Inter-alpha-trypsin inhibitor heavy chain H1 (ITIH1), Equus caballus

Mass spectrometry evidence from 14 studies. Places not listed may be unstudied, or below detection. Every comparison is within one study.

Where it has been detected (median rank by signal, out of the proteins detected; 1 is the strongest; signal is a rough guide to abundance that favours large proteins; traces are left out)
synovial fluid [no. 26 of 420 (2 studies, 21 to 31)]
deep digital flexor tendon [no. 100 of 3900 (1 study)]
superficial digital flexor tendon [no. 120 of 4600 (1 study)]
blood plasma [no. 30 of 110 (2 studies, 16 to 44)]
blood serum [no. 14 of 23 (1 study)]
dental pulp [no. 93 of 880 (1 study)]
common digital extensor tendon [no. 210 of 3800 (1 study)]
uterine fluid [no. 81 of 360 (1 study)]
peritoneal fluid [no. 44 of 100 (1 study)]
right ventricle [no. 310 of 4600 (1 study)]
right atrium [no. 390 of 3900 (2 studies, 270 to 510)]
left atrium [no. 460 of 3100 (3 studies, 280 to 470)]
articular cartilage [no. 470 of 3000 (1 study)]
left ventricle [no. 630 of 3600 (2 studies, 400 to 860)]
endometrium [no. 530 of 2000 (1 study)]

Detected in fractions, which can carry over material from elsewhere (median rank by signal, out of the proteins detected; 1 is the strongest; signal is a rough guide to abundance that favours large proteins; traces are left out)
blood plasma, depleted of abundant proteins [no. 24 of 930 (1 study)]
synovial fluid, depleted of abundant proteins [no. 25 of 280 (1 study)]

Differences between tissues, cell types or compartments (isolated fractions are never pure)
Equus caballus | deep digital flexor tendon vs common digital extensor tendon | 2.3× higher (n=19)
Equus caballus | superficial digital flexor tendon vs common digital extensor tendon | 1.8× higher (n=19)